Title: Protein nervous wreck (nwk) in Drosophila melanogaster

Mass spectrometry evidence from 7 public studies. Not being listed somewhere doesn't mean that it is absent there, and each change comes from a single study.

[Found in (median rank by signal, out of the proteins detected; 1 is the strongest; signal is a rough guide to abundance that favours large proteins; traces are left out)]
• head [no. 360 of 4600 (4 studies, 100 to 600)]
• whole body [no. 1100 of 4300 (2 studies, 970 to 1200)]
• larva [no. 3200 of 5000 (1 study)]
• prepupa [no. 4400 of 6900 (1 study)]

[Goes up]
• P. entomophila infection (16 h) vs uninfected, in dissected guts of adult female Drosophila melanogaster: 1.8× (n=5)